# GTF2A1 – General transcription facter IIA subunit 1 variant 1, Gallus gallus

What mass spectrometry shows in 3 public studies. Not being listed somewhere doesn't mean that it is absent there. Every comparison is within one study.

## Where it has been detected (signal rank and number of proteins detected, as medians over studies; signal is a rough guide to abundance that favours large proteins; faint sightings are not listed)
- midbrain  #2300 of 5800 (1 study)
- brain  #2500 of 6300 (1 study)
- chondrogenic micromass culture  #3400 of 5900 (1 study)

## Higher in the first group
- day 6 vs day 1 of chondrogenic culture — chondrogenic micromass cultures from chicken embryonic limb bud chondroprogenitor cells — 1.7x (n=3)